Streptococcus pneumoniae pyrDA – Probable dihydroorotate dehydrogenase A (fumarate) [Q9X9S0]

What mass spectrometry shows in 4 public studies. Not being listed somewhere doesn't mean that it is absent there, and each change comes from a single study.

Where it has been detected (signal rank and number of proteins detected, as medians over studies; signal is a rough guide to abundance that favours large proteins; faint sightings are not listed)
cultured cells	#170 of 1100 (4 studies, 91 to 260)

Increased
cultures of Streptococcus pneumoniae strain 180-15; RPMI with glucose vs serum: 2.6x (n=6)
cultures of Streptococcus pneumoniae strain 180-15; RPMI with galactose vs serum: 2.2x (n=6)

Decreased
Streptococcus pneumoniae strain BHN418 cultured to exponential phase; in vivo-mimicking metal medium (IVM-CDM) vs standard CDM: 1.5x (n=3)